Title: Gallus gallus LGALS2 Galectin [A0A3Q2U7R8]

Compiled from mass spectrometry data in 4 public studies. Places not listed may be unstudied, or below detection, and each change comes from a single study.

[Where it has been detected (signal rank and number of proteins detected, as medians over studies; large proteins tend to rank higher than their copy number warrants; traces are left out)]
  liver; #440 of 3300 (2 studies, 260 to 610)
  bursa of Fabricius (Gallus gallus with Reticuloendotheliosis virus); #3000 of 5600 (1 study)

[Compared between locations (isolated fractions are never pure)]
  Gallus gallus embryo cells; migrasomes (collagen) vs cell body: 2.2× lower (n=3)